# C6 (Complement component C6) in Canis lupus

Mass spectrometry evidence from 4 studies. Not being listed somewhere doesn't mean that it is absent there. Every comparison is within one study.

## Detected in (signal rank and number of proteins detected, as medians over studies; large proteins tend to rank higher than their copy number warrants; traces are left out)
* blood plasma  rank 96 of 220 (1 study)
* cerebrospinal fluid  rank 240 of 1000 (1 study)

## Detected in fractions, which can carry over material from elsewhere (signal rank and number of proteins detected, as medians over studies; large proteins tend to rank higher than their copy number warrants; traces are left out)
* blood serum, depleted of abundant proteins  rank 53 of 370 (1 study)
* cerebrospinal fluid, depleted of abundant proteins  rank 220 of 1100 (1 study)
* cerebrospinal fluid, SEC fraction 4  rank 250 of 1100 (1 study)
* cerebrospinal fluid, SEC fraction 5  rank 280 of 1200 (1 study)
* cerebrospinal fluid, extracellular vesicles  rank 370 of 1300 (1 study)

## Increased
* uncomplicated babesiosis vs healthy — serum of domestic dogs — 1.3-fold (n=18)
* complicated babesiosis vs healthy — serum of domestic dogs — 1.4-fold (n=14)